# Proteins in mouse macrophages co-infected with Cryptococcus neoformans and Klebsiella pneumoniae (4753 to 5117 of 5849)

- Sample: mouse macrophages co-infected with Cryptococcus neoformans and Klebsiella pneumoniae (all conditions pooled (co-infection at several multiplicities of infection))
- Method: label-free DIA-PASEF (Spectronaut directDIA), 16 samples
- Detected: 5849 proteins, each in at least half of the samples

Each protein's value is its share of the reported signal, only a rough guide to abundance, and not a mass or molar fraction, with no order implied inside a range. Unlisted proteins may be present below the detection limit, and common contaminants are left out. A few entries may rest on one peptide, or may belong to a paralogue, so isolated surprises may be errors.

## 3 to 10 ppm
- Protein AAR2 homolog (Aar2)
- Abl interactor 2 (Abi2)
- Double-stranded RNA-specific adenosine deaminase (Adar)
- Probable inactive tRNA-specific adenosine deaminase-like protein 3 (Adat3)
- Aldehyde-alcohol dehydrogenase (adhE) from Klebsiella pneumoniae
- AF4/FMR2 family member 4 (Aff4)
- Axin interactor, dorsalization-associated protein (Aida)
- Alanine--tRNA ligase (ALA1) from Cryptococcus neoformans
- Succinate-semialdehyde dehydrogenase, mitochondrial (Aldh5a1)
- Ankyrin repeat domain-containing protein 39 (Ankrd39)
- Serine/threonine-protein phosphatase 6 regulatory ankyrin repeat subunit B (Ankrd44)
- Apolipoprotein B receptor (Apobr)
- Amyloid-beta precursor protein (App)
- ADP-ribosylation factor 5 (Arf5)
- Arginine and glutamate-rich protein 1 (Arglu1)
- Rho GTPase-activating protein 11A (Arhgap11a)
- Rho GTPase-activating protein 22 (Arhgap22)
- Rho GTPase-activating protein 5 (Arhgap5)
- Rho guanine nucleotide exchange factor 10-like protein (Arhgef10l)
- AT-rich interactive domain-containing protein 4B (Arid4b)
- E3 ubiquitin-protein ligase ARIH2 (Arih2)
- Histone chaperone ASF1B (Asf1b)
- Autophagy-related protein 2 homolog B (Atg2b)
- Serine-protein kinase ATM (Atm)
- Sarcoplasmic/endoplasmic reticulum calcium ATPase 3 (Atp2a3)
- Phospholipid-transporting ATPase IA (Atp8a1)
- ATP synthase mitochondrial F1 complex assembly factor 2 (Atpaf2)
- Attractin (Atrn)
- BLOC-1-related complex subunit 5 (Borcs5)
- Fanconi anemia group J protein homolog (Brip1)
- BUD13 homolog (Bud13)
- Guanine nucleotide exchange factor C9orf72 homolog (C9orf72)
- Calpain-7 (Capn7)
- Caspase recruitment domain-containing protein 19 (Card19)
- Peripheral plasma membrane protein CASK (Cask)
- Caspase-2 (Casp2)
- Calpastatin (Cast)
- Chromobox protein homolog 1 (Cbx1)
- Coiled-coil domain-containing protein 127 (Ccdc127)
- Coiled-coil domain-containing protein 50 (Ccdc50)
- Girdin (Ccdc88a)
- Cyclin-T1 (Ccnt1)
- Leukocyte surface antigen CD47 (Cd47)
- Cyclin-dependent kinase 13 (Cdk13)
- Threonylcarbamoyladenosine tRNA methylthiotransferase (Cdkal1)
- DNA replication factor Cdt1 (Cdt1)
- Choline/ethanolamine kinase (Chkb)
- Charged multivesicular body protein 6 (Chmp6)
- Calcineurin B homologous protein 1 (Chp1)
- Chromatin accessibility complex protein 1 (Chrac1)
- Cyclin-dependent kinases regulatory subunit 1 (Cks1b)
- Cyclin-dependent kinases regulatory subunit 2 (Cks2)
- H(+)/Cl(-) exchange transporter 3 (Clcn3)
- Dual specificity protein kinase CLK3 (Clk3)
- Lipid scramblase CLPTM1L (Clptm1l)
- C-Maf-inducing protein (Cmip)
- 60s ribosomal protein l9, putative (CNA00250) from Cryptococcus neoformans
- protein disulfide-isomerase (CNA00620) from Cryptococcus neoformans
- Glycerol-3-phosphate dehydrogenase [NAD(+)] (CNA01100) from Cryptococcus neoformans
- Ubiquitin-activating enzyme E1 1 (CNA01230) from Cryptococcus neoformans
- 3-isopropylmalate dehydratase (CNA02270) from Cryptococcus neoformans
- Chaperone activator, putative (CNA02890) from Cryptococcus neoformans
- Expressed protein (CNA04460) from Cryptococcus neoformans
- NADH:ubiquinone reductase (non-electrogenic) (CNA07650) from Cryptococcus neoformans
- Pentafunctional AROM polypeptide (CNB01990) from Cryptococcus neoformans
- Expressed protein (CNB02020) from Cryptococcus neoformans
- Ribosomal L10 protein, putative (CNB02360) from Cryptococcus neoformans
- DNA binding protein Ncp1, putative (CNB02670) from Cryptococcus neoformans
- Tubulin alpha chain (CNB02810) from Cryptococcus neoformans
- Ubiquitin-like domain-containing protein (CNC00390) from Cryptococcus neoformans
- Rieske domain-containing protein (CNC03310) from Cryptococcus neoformans
- Adenylosuccinate synthetase (CNC04750) from Cryptococcus neoformans
- Obg-like ATPase 1 (CNC04930) from Cryptococcus neoformans
- EF-hand domain-containing protein (CNC06280) from Cryptococcus neoformans
- homoisocitrate dehydrogenase (CND03850) from Cryptococcus neoformans
- Nucleic acid-binding protein (CND04110) from Cryptococcus neoformans
- Structural constituent of ribosome, putative (CND04480) from Cryptococcus neoformans
- Glutathione reductase (CNE01560) from Cryptococcus neoformans
- 6-phosphogluconolactonase (CNE04030) from Cryptococcus neoformans
- Fatty-acid synthase complex protein, putative (CNE04360) from Cryptococcus neoformans
- Thioredoxin reductase (CNF01260) from Cryptococcus neoformans
- tRNA binding protein, putative (CNF01530) from Cryptococcus neoformans
- V-type proton ATPase subunit G (CNF01900) from Cryptococcus neoformans
- Small ribosomal subunit protein uS5 (CNF04150) from Cryptococcus neoformans
- Zn(2)-C6 fungal-type domain-containing protein (CNG02430) from Cryptococcus neoformans
- Inhibitor I9 domain-containing protein (CNG04470) from Cryptococcus neoformans
- asparagine synthase (glutamine-hydrolyzing) (CNH00920) from Cryptococcus neoformans
- cytochrome-b5 reductase (CNH01240) from Cryptococcus neoformans
- 2-isopropylmalate synthase (CNH01520) from Cryptococcus neoformans
- Clathrin light chain (CNI00580) from Cryptococcus neoformans
- 26S proteasome regulatory subunit 8 homolog (CNJ01000) from Cryptococcus neoformans
- stearoyl-CoA 9-desaturase (CNJ01180) from Cryptococcus neoformans
- pyridoxal 5'-phosphate synthase (glutamine hydrolyzing) (CNK00200) from Cryptococcus neoformans
- Large subunit ribosomal protein L3, putative (CNK02240) from Cryptococcus neoformans
- Uncharacterized protein (CNM01490) from Cryptococcus neoformans
- Heat shock 70 kDa protein C (CNN01680) from Cryptococcus neoformans
- Cordon-bleu protein-like 1 (Cobll1)
- Conserved oligomeric Golgi complex subunit 4 (Cog4)
- Coilin (Coil)
- COMM domain-containing protein 1 (Commd1)
- COMM domain-containing protein 9 (Commd9)
- Ubiquinone biosynthesis O-methyltransferase, mitochondrial (Coq3)
- Coronin-2A (Coro2a)
- Protoheme IX farnesyltransferase, mitochondrial (Cox10)
- Cytoplasmic polyadenylation element-binding protein 4 (Cpeb4/Cpeb3/Cpeb2)
- Peptidyl-prolyl cis-trans isomerase D (CPR6) from Cryptococcus neoformans
- CREB-regulated transcription coactivator 3 (Crtc3)
- Cytochrome P450 11B2, mitochondrial (Cyp11b2)
- CYFIP-related Rac1 interactor A (Cyria)
- Dystroglycan 1 (Dag1)
- DALR anticodon-binding domain-containing protein 3 (Dalrd3)
- Dephospho-CoA kinase domain-containing protein (Dcakd)
- mRNA-decapping enzyme 1A (Dcp1a)
- m7GpppN-mRNA hydrolase (Dcp2)
- DCN1-like protein 2 (Dcun1d2)
- DDRGK domain-containing protein 1 (Ddrgk1)
- Delta(24)-sterol reductase (Dhcr24)
- Endoribonuclease Dicer (Dicer1)
- 5-hydroxymethyl-dUMP N-hydrolase (Dnph1)
- Deoxynucleotidyltransferase terminal-interacting protein 1 (Dnttip1)
- Segment polarity protein dishevelled homolog DVL-2 (Dvl2)
- Decapping and exoribonuclease protein (Dxo)
- Dual specificity tyrosine-phosphorylation-regulated kinase 1A (Dyrk1a)
- Nondiscriminating glutamyl-tRNA synthetase EARS2, mitochondrial (Ears2)
- Protein ECT2 (Ect2)
- Eukaryotic elongation factor 2 kinase (Eef2k)
- EH domain-binding protein 1-like protein 1 (Ehbp1l1)
- eIF-2-alpha kinase GCN2 (Eif2ak4)
- ETS-related transcription factor Elf-2 (Elf2)
- Transcription elongation factor 1 homolog (Elof1)
- Enolase (eno) from Klebsiella pneumoniae
- Band 4.1-like protein 1 (Epb41l1)
- Extended synaptotagmin-2 (Esyt2)
- Oxaloacetate tautomerase FAHD1, mitochondrial (Fahd1)
- Protein FAM234A (Fam234a)
- F-box/LRR-repeat protein 20 (Fbxl20)
- F-box/LRR-repeat protein 8 (Fbxl8)
- F-box only protein 42 (Fbxo42)
- Ferrochelatase, mitochondrial (Fech)
- Fasciculation and elongation protein zeta-2 (Fez2)
- Mitochondrial fission 1 protein (Fis1)
- FK506-binding protein-like (Fkbpl)
- Friend leukemia integration 1 transcription factor (Fli1)
- FERM domain-containing protein 8 (Frmd8)
- FUN14 domain-containing protein 2 (Fundc2)
- Galactocerebrosidase (Galc)
- Gem-associated protein 8 (Gemin8)
- DNA replication complex GINS protein PSF2 (Gins2)
- DNA replication complex GINS protein PSF3 (Gins3)
- Glutamine synthetase (GLN1) from Cryptococcus neoformans
- Glucosamine-6-phosphate deaminase 2 (Gnpda2)
- Golgi integral membrane protein 4 (Golim4)
- Golgi SNAP receptor complex member 1 (Gosr1)
- G patch domain-containing protein 1 (Gpatch1)
- G patch domain-containing protein 4 (Gpatch4)
- G-protein-signaling modulator 1 (Gpsm1)
- General transcription factor IIE subunit 2 (Gtf2e2)
- General transcription factor IIH subunit 4 (Gtf2h4)
- G2 and S phase-expressed protein 1 (Gtse1)
- HAUS augmin-like complex subunit 3 (Haus3)
- Histone deacetylase 8 (Hdac8)
- Hepatoma-derived growth factor-related protein 2 (Hdgfl2)
- Haloacid dehalogenase-like hydrolase domain-containing protein 2 (Hdhd2)
- Hereditary hemochromatosis protein homolog (Hfe)
- Holliday junction recognition protein (Hjurp)
- 4-hydroxyphenylpyruvate dioxygenase-like protein (Hpdl)
- BLOC-2 complex member HPS6 (Hps6)
- Huntingtin (Htt)
- Checkpoint protein HUS1 (Hus1)
- DNA-binding protein inhibitor ID-3 (Id3)
- Inhibitor of growth protein 3 (Ing3)
- INO80 complex subunit C (Ino80c)
- Integrator complex subunit 12 (Ints12)
- Integrator complex subunit 6 (Ints6)
- Interferon regulatory factor 8 (Irf8)
- Integral membrane protein 2B (Itm2b)
- Protein Jade-3 (Jade3)
- KN motif and ankyrin repeat domain-containing protein 2 (Kank2)
- E3 ubiquitin-protein ligase KCMF1 (Kcmf1)
- Keratinocyte-associated transmembrane protein 2 (Kct2)
- Lysine-specific demethylase 2B (Kdm2b)
- Uncharacterized protein KIAA0513 (Kiaa0513)
- Kinesin-like protein KIF14 (Kif14)
- Kinesin-like protein KIF16B (Kif16b)
- Kinesin-like protein KIF20B (Kif20b)
- Krueppel-like factor 13 (Klf13)
- Outer kinetochore KNL1 complex subunit KNL1 (Knl1)
- Small kinetochore-associated protein (Knstrn)
- Importin subunit alpha-3 (Kpna4)
- Lipoyl synthase, mitochondrial (Lias)
- Lon protease homolog 2, peroxisomal (Lonp2)
- Lysophospholipid acyltransferase LPCAT4 (Lpcat4)
- U6 snRNA-associated Sm-like protein LSm1 (Lsm1)
- U7 snRNA-associated Sm-like protein LSm11 (Lsm11)
- Transcription factor MafB (Mafb)
- Beta-mannosidase (Manba)
- Protein MCM10 homolog (Mcm10)
- Mediator of RNA polymerase II transcription subunit 21 (Med21)
- Mediator of RNA polymerase II transcription subunit 24 (Med24)
- Mediator of RNA polymerase II transcription subunit 4 (Med4)
- Alpha-1,3-mannosyl-glycoprotein 2-beta-N-acetylglucosaminyltransferase (Mgat1)
- Alpha-1,6-mannosylglycoprotein 6-beta-N-acetylglucosaminyltransferase A (Mgat5)
- Mitochondrial genome maintenance exonuclease 1 (Mgme1)
- Ubiquitin carboxyl-terminal hydrolase MINDY-2 (Mindy2)
- Macrophage metalloelastase (Mmp12)
- Meiotic nuclear division protein 1 homolog (Mnd1)
- Molybdopterin synthase catalytic subunit (Mocs2)
- M-phase phosphoprotein 6 (Mphosph6)
- M-phase phosphoprotein 8 (Mphosph8)
- Large ribosomal subunit protein mL48 (Mrpl48)
- Small ribosomal subunit protein bS18m (Mrps18c)
- Small ribosomal subunit protein mS31 (Mrps31)
- Myocardin-related transcription factor A (Mrtfa)
- Macrophage scavenger receptor types I and II (Msr1)
- Mitochondrial peptide methionine sulfoxide reductase (Msra)
- Translation initiation factor IF-2, mitochondrial (Mtif2)
- Myotubularin-related protein 10 (Mtmr10)
- Phosphatidylinositol-3,5-bisphosphate 3-phosphatase MTMR3 (Mtmr3)
- Myotubularin-related protein 9 (Mtmr9)
- Neuron navigator 1 (Nav1)
- Condensin-2 complex subunit H2 (Ncaph2)
- NADH dehydrogenase [ubiquinone] 1 alpha subcomplex subunit 11 (Ndufa11)
- Complex I intermediate-associated protein 30, mitochondrial (Ndufaf1)
- NADH dehydrogenase [ubiquinone] iron-sulfur protein 5 (Ndufs5)
- Nucleolus and neural progenitor protein (Nepro)
- Nuclear factor 1 A-type (Nfia)
- Nuclear factor related to kappa-B-binding protein (Nfrkb)
- NHL repeat-containing protein 2 (Nhlrc2)
- NF-kappa-B-repressing factor (Nkrf)
- Nucleoside diphosphate kinase 3 (Nme3)
- Nucleoside diphosphate kinase, mitochondrial (Nme4)
- Protein N-terminal asparagine amidohydrolase (Ntan1)
- Iron-sulfur cluster transfer protein NUBPL (Nubpl)
- Acyl-coenzyme A diphosphatase NUDT19 (Nudt19)
- 2-oxoglutarate and iron-dependent oxygenase domain-containing protein 3 (Ogfod3)
- tRNA N6-adenosine threonylcarbamoyltransferase, mitochondrial (Osgepl1)
- p21-activated protein kinase-interacting protein 1 (Pak1ip1)
- Serine/threonine-protein kinase PAK 4 (Pak4)
- Palladin (Palld)
- Probable proline--tRNA ligase, mitochondrial (Pars2)
- Programmed cell death protein 2-like (Pdcd2l)
- Programmed cell death protein 7 (Pdcd7)
- All trans-polyprenyl-diphosphate synthase PDSS2 (Pdss2)
- Formate acetyltransferase (pflB) from Klebsiella pneumoniae
- PHD finger protein 11 (Phf11)
- Phosphatidylinositol 4,5-bisphosphate 3-kinase catalytic subunit gamma isoform (Pik3cg)
- Phosphoinositide 3-kinase regulatory subunit 6 (Pik3r6)
- Paired immunoglobulin-like receptor B (Pirb)
- Phosphatidylserine decarboxylase proenzyme, mitochondrial (Pisd)
- Pleckstrin homology domain-containing family A member 1 (Plekha1)
- Serine/threonine-protein kinase PLK2 (Plk2)
- Polyamine-modulated factor 1 (Pmf1)
- Periphilin-1 (Pphln1)
- Protein phosphatase 1H (Ppm1h)
- Serine/threonine-protein phosphatase 1 regulatory subunit 10 (Ppp1r10)
- Protein phosphatase 1 regulatory subunit 14B (Ppp1r14b)
- Serine/threonine-protein phosphatase 6 regulatory subunit 1 (Ppp6r1)
- Protein regulator of cytokinesis 1 (Prc1)
- cAMP-dependent protein kinase catalytic subunit alpha (Prkaca)
- Protein kinase C iota type (Prkci)
- Proline dehydrogenase 1, mitochondrial (Prodh)
- Proteasome activator complex subunit 4 (Psme4)
- Prostaglandin reductase-3 (Ptgr3)
- Tyrosine-protein phosphatase non-receptor type 9 (Ptpn9)
- Receptor-type tyrosine-protein phosphatase O (Ptpro)
- Pseudouridylate synthase PUS7L (Pus7l)
- Uncharacterized protein KIAA1143 homolog (Q8K039)
- UPF0598 protein C8orf82 homolog (Q8VE95)
- UV excision repair protein RAD23 homolog A (Rad23a)
- Ral GTPase-activating protein subunit beta (Ralgapb)
- RanBP-type and C3HC4-type zinc finger-containing protein 1 (Rbck1)
- RNA-binding motif protein, X-linked 2 (Rbmx2)
- Protein RER1 (Rer1)
- Riboflavin kinase (Rfk)
- Regulator of G-protein signaling 14 (Rgs14)
- Antiviral innate immune response receptor RIG-I (Rigi)
- RILP-like protein 2 (Rilpl2)
- Regulator of MON1-CCZ1 complex (Rmc1)
- Large ribosomal subunit protein eL39 (Rpl39)
- Large ribosomal subunit protein uL1 (rplA) from Klebsiella pneumoniae
- Ribosomal protein S6 kinase alpha-5 (Rps6ka5)
- Ras-responsive element-binding protein 1 (Rreb1)
- Lysine-specific demethylase 9 (Rsbn1)
- Retinoic acid receptor RXR-alpha (Rxra)
- RING1 and YY1-binding protein (Rybp)
- Sterile alpha motif domain-containing protein 1 (Samd1)
- Secretory carrier-associated membrane protein 1 (Scamp1)
- Secernin-3 (Scrn3)
- Selenoprotein F (Selenof)
- Secretion-regulating guanine nucleotide exchange factor (Sergef)
- Histone-lysine N-methyltransferase SETD1A (Setd1a)
- Histone-lysine N-methyltransferase SETDB1 (Setdb1)
- SH3 domain-binding protein 2 (Sh3bp2)
- SIN3-HDAC complex-associated factor (Sinhcaf)
- NAD-dependent protein deacylase sirtuin-5, mitochondrial (Sirt5)
- Mitochondrial carnitine/acylcarnitine carrier protein (Slc25a20)
- Sodium-coupled neutral amino acid symporter 1 (Slc38a1)
- Pre-mRNA-splicing factor SLU7 (Slu7)
- Structural maintenance of chromosomes protein 6 (Smc6)
- Nonsense-mediated mRNA decay factor SMG7 (Smg7)
- N-lysine methyltransferase SMYD2 (Smyd2)
- Synaptosomal-associated protein 47 (Snap47)
- Smad nuclear-interacting protein 1 (Snip1)
- Sorting nexin-20 (Snx20)
- Son of sevenless homolog 1 (Sos1)
- Protein Spindly (Spdl1)
- Spatacsin (Spg11)
- Sphingosine kinase 2 (Sphk2)
- Signal transducing adapter molecule 1 (Stam)
- Serine/threonine-protein kinase 25 (Stk25)
- Spermatid perinuclear RNA-binding protein (Strbp)
- ATP-dependent RNA helicase SUB2 (SUB2) from Cryptococcus neoformans
- SUN domain-containing protein 1 (Sun1)
- TAF6-like RNA polymerase II p300/CBP-associated factor-associated factor 65 kDa subunit 6L (Taf6l)
- Transcription initiation factor TFIID subunit 9 (Taf9)
- Serine/threonine-protein kinase TAO2 (Taok2)
- Putative deoxyribonuclease TATDN3 (Tatdn3)
- Transcription factor E2-alpha (Tcf3)
- T-complex protein 11-like protein 2 (Tcp11l2)
- Tudor and KH domain-containing protein (Tdrkh)
- Telomeric repeat-binding factor 2 (Terf2)
- Mitochondrial import inner membrane translocase subunit TIM9 (TIM9) from Cryptococcus neoformans
- Mitochondrial import inner membrane translocase subunit Tim17-B (Timm17b)
- Tight junction-associated protein 1 (Tjap1)
- TLE family member 5 (Tle5)
- Translation machinery-associated protein 16 (Tma16)
- Mechanosensitive cation channel TMEM63A (Tmem63a)
- DNA topoisomerase 3-beta-1 (Top3b)
- Torsin-1B (Tor1b)
- Two pore calcium channel protein 1 (Tpcn1)
- TRAF-type zinc finger domain-containing protein 1 (Trafd1)
- Trafficking protein particle complex subunit 12 (Trappc12)
- Trafficking protein particle complex subunit 6A (Trappc6a)
- Trafficking protein particle complex subunit 6B (Trappc6b)
- tRNA dimethylallyltransferase (Trit1)
- Gamma-tubulin complex component 3 (Tubgcp3)
- Peroxisomal leader peptide-processing protease (Tysnd1)
- Ubiquitin-associated domain-containing protein 1 (Ubac1)
- Upstream-binding protein 1 (Ubp1)
- Ubiquitin carboxyl-terminal hydrolase isozyme L1 (Uchl1)
- BRCA1-A complex subunit RAP80 (Uimc1)
- Protein unc-119 homolog A (Unc119)
- Ubiquitin carboxyl-terminal hydrolase 36 (Usp36)
- Ubiquitin carboxyl-terminal hydrolase 38 (Usp38)
- UV radiation resistance-associated protein (Uvrag)
- Vesicle-associated membrane protein 4 (Vamp4)
- Vacuolar protein sorting-associated protein 28 homolog (Vps28)
- Vacuolar protein sorting-associated protein 37C (Vps37c)
- Vacuolar protein sorting-associated protein 8 homolog (Vps8)
- WASH complex subunit 3 (Washc3)
- WD repeat-containing protein 13 (Wdr13)
- WD repeat-containing protein 37 (Wdr37)
- E3 ubiquitin-protein ligase XIAP (Xiap)
- Solute carrier family 53 member 1 (Xpr1)
- YEATS domain-containing protein 4 (Yeats4)
- Protein YIF1B (Yif1b)
- Zinc finger and BTB domain-containing protein 11 (Zbtb11)
- Zinc finger CCCH domain-containing protein 13 (Zc3h13)
- Zinc finger CCHC domain-containing protein 9 (Zcchc9)
- Palmitoyltransferase ZDHHC3 (Zdhhc3)
- mRNA decay activator protein ZFP36L2 (Zfp36l2)
- Zinc finger matrin-type protein 3 (Zmat3)
- Zinc finger protein 687 (Znf687)
- Zinc finger protein 800 (Znf800)
- Zinc finger protein 830 (Znf830)